MLP1 (At1g14950/F10B6_18), Arabidopsis thaliana [Q39132]

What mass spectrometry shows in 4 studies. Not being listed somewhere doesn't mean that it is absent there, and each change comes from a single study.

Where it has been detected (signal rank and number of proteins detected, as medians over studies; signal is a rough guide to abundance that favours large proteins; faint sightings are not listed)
* seed | #22 of 4600 (2 studies, 10 to 33)

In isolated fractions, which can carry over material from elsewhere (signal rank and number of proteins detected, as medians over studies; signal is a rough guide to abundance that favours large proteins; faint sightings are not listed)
* seed, monosomes | #84 of 6300 (1 study)
* seed, polysomes | #300 of 5300 (1 study)

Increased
* imbibed (48 h) vs after-ripened seeds, monosomal fraction [seeds of Arabidopsis thaliana accession Cvi-0]: 1.9× (n=3)
* Cvi-0 vs Col-0, imbibed seeds, monosomal fraction [seeds of Arabidopsis thaliana accession Cvi-0 vs seeds of Arabidopsis thaliana accession Col-0]: 5.8× (n=3)
* lincomycin vs untreated, in Col-0 [6-day-old Arabidopsis thaliana Col-0 seedlings]: 2.6× (n=3)
* lincomycin vs untreated, in gun1-102 mutant [6-day-old Arabidopsis thaliana gun1-102 mutant seedlings]: 2× (n=3)

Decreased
* 48 h vs 26 h after imbibition [seeds of Arabidopsis thaliana Col-0]: 2.4× (n=3)
* 72 h vs 48 h after imbibition [seeds of Arabidopsis thaliana Col-0]: 2.1× (n=3)